## Staphylococcus aureus SAUSA300_0013, Putative membrane protein

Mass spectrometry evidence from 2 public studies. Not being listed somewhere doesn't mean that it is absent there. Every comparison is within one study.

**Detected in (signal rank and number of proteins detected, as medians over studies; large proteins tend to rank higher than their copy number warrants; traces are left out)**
• cultured cells  #1300 of 1900 (1 study)

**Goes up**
• 6 µM L15 (5 h) vs DMSO [Staphylococcus aureus USA300 Lac (JE2) cells]: 2.7× (n=4)

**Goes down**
• 6 h vs 3 h of growth [cells of Staphylococcus aureus USA300 LAC grown in TSB]: 1.7× (n=4)
• 16 h vs 3 h of growth [cells of Staphylococcus aureus USA300 LAC grown in TSB]: 2.2× (n=4)